**Caenorhabditis elegans lpd-2 (LiPid Depleted)**

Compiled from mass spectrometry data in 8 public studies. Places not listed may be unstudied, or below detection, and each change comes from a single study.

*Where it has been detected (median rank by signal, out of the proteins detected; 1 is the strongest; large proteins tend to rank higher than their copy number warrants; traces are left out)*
- young adult | rank 2100 of 5400 (1 study)
- gonad | rank 1600 of 2500 (1 study)
- whole body | rank 3000 of 5100 (3 studies, 2700 to 3500)
- whole animal | rank 3700 of 5500 (2 studies, 3300 to 4100)

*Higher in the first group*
- ncl-1 RNAi vs control RNAi at adult day 2, in whole adult Caenorhabditis elegans worms fed E. coli HT115: 1.8-fold (n=5)
- ncl-1 RNAi vs control RNAi at adult day 6, in whole adult Caenorhabditis elegans worms fed E. coli HT115: 2.9-fold (n=5)
- ncl-1 RNAi vs control RNAi at adult day 12, in whole adult Caenorhabditis elegans worms fed E. coli HT115: 2.9-fold (n=5)

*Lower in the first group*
- ufd-3 mutant vs wild type, in whole Caenorhabditis elegans worms: 2-fold (n=3)

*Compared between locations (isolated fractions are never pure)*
- gonad vs intestine, tissue pooled from five worms, in Caenorhabditis elegans: 9.4-fold higher (n=4)